**Bos taurus RAB21 (Ras-related protein Rab-21) [Q17R06]**

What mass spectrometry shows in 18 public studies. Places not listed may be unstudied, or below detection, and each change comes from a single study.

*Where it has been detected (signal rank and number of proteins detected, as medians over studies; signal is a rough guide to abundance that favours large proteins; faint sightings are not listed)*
- embryo [no. 300 of 1700 (1 study)]
- 8-12 cell embryo [no. 330 of 1600 (1 study)]
- milk somatic cells [no. 320 of 1500 (1 study)]
- 4-6 cell embryo [no. 390 of 1600 (1 study)]
- myoblasts [no. 770 of 4800 (1 study)]
- peripheral blood lymphocytes [no. 530 of 1900 (1 study)]
- kidney [no. 1100 of 5200 (1 study)]
- anterior pituitary [no. 1200 of 3800 (1 study)]
- submandibular gland [no. 1100 of 3100 (1 study)]
- oocytes [no. 580 of 840 (1 study)]
- rumen epithelium [no. 1400 of 3000 (1 study)]
- blastocyst [no. 1200 of 2200 (2 studies, 1100 to 1300)]
- arcuate nucleus [no. 1800 of 4300 (1 study)]
- MDBK cells (Bos taurus with Caprine alphaherpesvirus 1) [no. 1700 of 3100 (1 study)]
- granulosa cells [no. 2000 of 4100 (1 study)]
- MDBK cells [no. 1800 of 3100 (1 study)]
- testis [no. 2400 of 4400 (1 study)]

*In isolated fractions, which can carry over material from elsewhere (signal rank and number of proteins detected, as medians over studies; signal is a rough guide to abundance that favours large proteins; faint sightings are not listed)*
- seminal plasma, extracellular vesicles [no. 300 of 1800 (1 study)]
- heart, mitochondria [no. 770 of 3500 (1 study)]

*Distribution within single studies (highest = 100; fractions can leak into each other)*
- 8-12 cell embryo 100, 4-6 cell embryo 83, blastocyst 31

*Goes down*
- pools of 4 in vivo-developed embryos from Holstein donor cows; blastocyst vs 8-12 cell stage: 4.5x (n=4)

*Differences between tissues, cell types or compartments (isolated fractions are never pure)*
- insoluble fraction of lens cortex fiber cells from bovine lenses; outer cortex region 1 vs outer cortex region 2: 1.8x lower (n=4)